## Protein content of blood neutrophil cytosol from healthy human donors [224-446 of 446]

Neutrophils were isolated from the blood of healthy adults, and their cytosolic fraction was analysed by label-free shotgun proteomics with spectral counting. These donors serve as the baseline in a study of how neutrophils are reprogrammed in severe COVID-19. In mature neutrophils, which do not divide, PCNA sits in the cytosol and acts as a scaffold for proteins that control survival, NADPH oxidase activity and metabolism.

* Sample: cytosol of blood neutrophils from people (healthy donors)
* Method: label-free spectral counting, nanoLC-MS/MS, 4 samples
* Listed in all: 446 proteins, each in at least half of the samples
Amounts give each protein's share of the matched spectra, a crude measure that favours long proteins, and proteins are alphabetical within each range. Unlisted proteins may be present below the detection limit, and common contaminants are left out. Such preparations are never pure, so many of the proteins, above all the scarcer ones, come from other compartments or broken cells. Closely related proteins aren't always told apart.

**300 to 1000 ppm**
Adenylate kinase 2, mitochondrial (AK2); Aflatoxin B1 aldehyde reductase member 2 (AKR7A2); Polyunsaturated fatty acid lipoxygenase ALOX15 (ALOX15); Acidic leucine-rich nuclear phosphoprotein 32 family member A (ANP32A); Adenine phosphoribosyltransferase (APRT); Actin-related protein 2/3 complex subunit 2 (ARPC2); V-type proton ATPase subunit E 1 (ATP6V1E1); Apoptosis regulator BAX (BAX).
Complement C3 (C3); Calreticulin (CALR); T-complex protein 1 subunit gamma (CCT3); T-complex protein 1 subunit eta (CCT7); Cytokine receptor-like factor 3 (CRLF3); NADPH oxidase 2 (CYBB); Dipeptidyl peptidase 3 (DPP3); Eukaryotic translation initiation factor 5A-1 (EIF5A/EIF5A2).
Fibulin-1 (FBLN1); Peptidyl-prolyl cis-trans isomerase FKBP1A (FKBP1A); Progranulin (GRN); Glycogen [starch] synthase, muscle (GYS1); Histone H1.0 (H1-0); Hepatoma-derived growth factor (HDGF); High mobility group protein B2 (HMGB2); Heterogeneous nuclear ribonucleoprotein A3 (HNRNPA3).
Heterogeneous nuclear ribonucleoprotein K (HNRNPK); Hypoxanthine-guanine phosphoribosyltransferase (HPRT1); Immunoglobulin gamma-1 heavy chain (IGHG1/IGHG3); Mitogen-activated protein kinase 1 (MAPK1); Neutrophil collagenase (MMP8); Omega-amidase NIT2 (NIT2); Nucleoside diphosphate kinase B (NME2); Protein-arginine deiminase type-2 (PADI2).
6-phosphogluconolactonase (PGLS); Protein kinase C beta type (PRKCB); Glucosidase 2 subunit beta (PRKCSH); Proteasome subunit alpha type-5 (PSMA5); Proteasome subunit beta type-6 (PSMB6); Ras-related protein Rab-5C (RAB5C); Resistin (RETN); Rho-related GTP-binding protein RhoG (RHOG).
Ribulose-phosphate 3-epimerase (RPE); Thrombospondin-1 (THBS1); UTP--glucose-1-phosphate uridylyltransferase (UGP2); Vacuolar protein sorting-associated protein 35 (VPS35).

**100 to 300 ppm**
Beta-centractin (ACTR1B/ACTR1A); Adenylosuccinate lyase (ADSL); Delta-aminolevulinic acid dehydratase (ALAD); Aldehyde dehydrogenase family 16 member A1 (ALDH16A1); AMP deaminase 3 (AMPD3); Amyloid beta A4 precursor protein-binding family B member 1-interacting protein (APBB1IP); DNA repair nuclease/redox regulator APEX1 (APEX1); DCC-interacting protein 13-alpha (APPL1); Rho GTPase-activating protein 1 (ARHGAP1); Ubiquitin-like modifier-activating enzyme ATG7 (ATG7); Calcyclin-binding protein (CACYBP); Calpain-1 catalytic subunit (CAPN1); Calpain small subunit 1 (CAPNS1); Caspase recruitment domain-containing protein 16 (CARD16); Chromobox protein homolog 3 (CBX3); T-complex protein 1 subunit beta (CCT2); T-complex protein 1 subunit delta (CCT4); T-complex protein 1 subunit epsilon (CCT5); Cell adhesion molecule CEACAM8 (CEACAM8); UMP-CMP kinase (CMPK1); Copine-1 (CPNE1); Copine-2 (CPNE2); Serine/threonine-protein phosphatase CPPED1 (CPPED1); Cystatin-B (CSTB); Cathepsin Z (CTSZ); Cytochrome b-245 light chain (CYBA); Probable ATP-dependent RNA helicase DDX17 (DDX17); ATP-dependent RNA helicase DDX39A (DDX39A/DDX39B).
ATP-dependent RNA helicase A (DHX9); Protein diaphanous homolog 1 (DIAPH1); Elongation factor 1-delta (EEF1D); Elongation factor 1-gamma (EEF1G); EH domain-containing protein 1 (EHD1); Eukaryotic translation initiation factor 3 subunit B (EIF3B); Endoplasmic reticulum resident protein 44 (ERP44); S-formylglutathione hydrolase (ESD); Fatty acid-binding protein 5 (FABP5); Protein FAM107B (FAM107B); FK506-binding protein 15 (FKBP15); Protein flightless-1 homolog (FLII); Formin-like protein 1 (FMNL1); Formin-binding protein 1 (FNBP1); Ferritin light chain (FTL); Trifunctional purine biosynthetic protein adenosine-3 (GART); Glutamate--cysteine ligase regulatory subunit (GCLM); Growth factor receptor-bound protein 2 (GRB2); Glutathione synthetase (GSS); Glycogenin-1 (GYG1); Histone H2B type 1-K (H2BC12); Histone H3.1t (H3-4/H3C1/H3C15/…); Hemoglobin subunit delta (HBD); Tyrosine-protein kinase HCK (HCK/LYN); Adenosine 5'-monophosphoramidase HINT1 (HINT1); Heterogeneous nuclear ribonucleoproteins C1/C2 (HNRNPC); Heterogeneous nuclear ribonucleoprotein D0 (HNRNPD); Heterogeneous nuclear ribonucleoprotein M (HNRNPM).
Heterogeneous nuclear ribonucleoprotein U (HNRNPU); Endoplasmin (HSP90B1); Heat shock 70 kDa protein 4 (HSPA4); Intercellular adhesion molecule 3 (ICAM3); Isocitrate dehydrogenase [NADP], mitochondrial (IDH2); Pro-interleukin-16 (IL16); Inositol monophosphatase 1 (IMPA1); Inter-alpha-trypsin inhibitor heavy chain H3 (ITIH3); Jupiter microtubule associated homolog 1 (JPT1); BTB/POZ domain-containing protein KCTD12 (KCTD12); Far upstream element-binding protein 2 (KHSRP); Importin subunit beta-1 (KPNB1); Lamin-B1 (LMNB1); Mitogen-activated protein kinase 14 (MAPK14); MAP kinase-activated protein kinase 3 (MAPKAPK3); [F-actin]-monooxygenase MICAL1 (MICAL1); C-1-tetrahydrofolate synthase, cytoplasmic (MTHFD1); Myotrophin (MTPN); NAD kinase (NADK); N-acetylneuraminate-9-phosphate synthase (NANS); Na(+)/H(+) exchange regulatory cofactor NHE-RF1 (NHERF1); Nuclear mitotic apparatus protein 1 (NUMA1); Bifunctional phosphoribosylaminoimidazole carboxylase/phosphoribosylaminoimidazole succinocarboxamide synthetase (PAICS); Protein-L-isoaspartate(D-aspartate) O-methyltransferase (PCMT1); PDZ and LIM domain protein 1 (PDLIM1); Phosphatidylethanolamine-binding protein 1 (PEBP1); 14 kDa phosphohistidine phosphatase (PHPT1); Phospholipase B-like 1 (PLBD1).
Pleckstrin (PLEK); Protein phosphatase 1A (PPM1A/PPM1B); Protein phosphatase 1B (PPM1B); Serine/threonine-protein phosphatase PP1-alpha catalytic subunit (PPP1CA); Protein phosphatase 1 regulatory subunit 12A (PPP1R12A); cAMP-dependent protein kinase type I-alpha regulatory subunit (PRKAR1A); Myeloblastin (PRTN3); Proteasome subunit alpha type-2 (PSMA2); Proteasome subunit alpha type-6 (PSMA6); Proteasome subunit beta type-9 (PSMB9); 26S proteasome regulatory subunit 7 (PSMC2); 26S proteasome regulatory subunit 6A (PSMC3); 26S proteasome regulatory subunit 8 (PSMC5); 26S proteasome non-ATPase regulatory subunit 9 (PSMD9); Proteasome activator complex subunit 1 (PSME1); Tyrosine-protein phosphatase non-receptor type 6 (PTPN6); Dihydropteridine reductase (QDPR); Ras-related protein Rab-10 (RAB10); Ras-related protein Rab-1A (RAB1A); Ras-related protein Rab-1B (RAB1B); Ras-related protein Rab-21 (RAB21); Ran-specific GTPase-activating protein (RANBP1); Aminopeptidase B (RNPEP); Reticulon-4 (RTN4); Protein S100-A6 (S100A6); SAP domain-containing ribonucleoprotein (SARNP); Secernin-1 (SCRN1); Splicing factor, proline- and glutamine-rich (SFPQ).
Adapter SH3BGRL (SH3BGRL); Solute carrier family 2, facilitated glucose transporter member 14 (SLC2A14/SLC2A3); STE20-like serine/threonine-protein kinase (SLK); Sorting nexin-3 (SNX3); Sorbitol dehydrogenase (SORD); Spectrin beta chain, non-erythrocytic 1 (SPTBN1); Sorcin (SRI); Signal transducer and activator of transcription 5A (STAT5A/STAT5B); Syntaxin-binding protein 2 (STXBP2); Triokinase/FMN cyclase (TKFC); Transportin-1 (TNPO1); Tumor protein D54 (TPD52L2); Translin (TSN); Thioredoxin reductase 1, cytoplasmic (TXNRD1); Ubiquitin-conjugating enzyme E2 L3 (UBE2L3/UBE2L5); Protein unc-13 homolog D (UNC13D); Ubiquitin carboxyl-terminal hydrolase 5 (USP5); Vacuolar protein sorting-associated protein VTA1 homolog (VTA1); Actin nucleation-promoting factor WAS (WAS).

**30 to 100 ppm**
Annexin A7 (ANXA7); Adipocyte plasma membrane-associated protein (APMAP); Rho guanine nucleotide exchange factor 6 (ARHGEF6); Ubiquitin-like-conjugating enzyme ATG3 (ATG3); ADP-ribosyl cyclase/cyclic ADP-ribose hydrolase 2 (BST1); Calmodulin-1 (CALM1/CALM2/CALM3); COP9 signalosome complex subunit 3 (COPS3); Cytochrome P450 4F2 (CYP4F2/CYP4F3); Dihydropyrimidinase-related protein 2 (DPYSL2); Low affinity immunoglobulin gamma Fc region receptor III-A (FCGR3A); Low affinity immunoglobulin gamma Fc region receptor III-B (FCGR3B); Far upstream element-binding protein 1 (FUBP1); Mannose-1-phosphate guanylyltransferase catalytic subunit beta (GMPPB); Guanine nucleotide-binding protein G(I)/G(S)/G(T) subunit beta-1 (GNB1); Histone H2B type 1-J (H2BC11); High mobility group protein B1 (HMGB1); Heterogeneous nuclear ribonucleoprotein H (HNRNPH1); Heterogeneous nuclear ribonucleoprotein L (HNRNPL); Kinesin-1 heavy chain (KIF5B).
Acyl-protein thioesterase 1 (LYPLA1); Malate dehydrogenase, mitochondrial (MDH2); Protein Niban 1 (NIBAN1); Ribosyldihydronicotinamide dehydrogenase [quinone] (NQO2); NSFL1 cofactor p47 (NSFL1C); Protein disulfide-isomerase A6 (PDIA6); Glycerol-3-phosphate phosphatase (PGP); Plectin (PLEC); Protein phosphatase 1F (PPM1F); Peroxiredoxin-2 (PRDX2); Proteasome subunit alpha type-4 (PSMA4); Proteasome subunit alpha type-7 (PSMA7/PSMA8); Proteasome subunit beta type-1 (PSMB1); 26S proteasome non-ATPase regulatory subunit 6 (PSMD6); Proteasome activator complex subunit 2 (PSME2); Receptor-type tyrosine-protein phosphatase C (PTPRC); Ras-related protein Rap-1b (RAP1B/RAP1BL); Non-secretory ribonuclease (RNASE2); Protein S100-A12 (S100A12).
Protein transport protein Sec23A (SEC23A); Serine/threonine-protein kinase 10 (STK10); Stomatin (STOM); T-complex protein 1 subunit alpha (TCP1); Tripeptidyl-peptidase 2 (TPP2); Translin-associated protein X (TSNAX); Tubulin alpha-4A chain (TUBA4A); SUMO-conjugating enzyme UBC9 (UBE2I); Uridine phosphorylase 1 (UPP1); General vesicular transport factor p115 (USO1).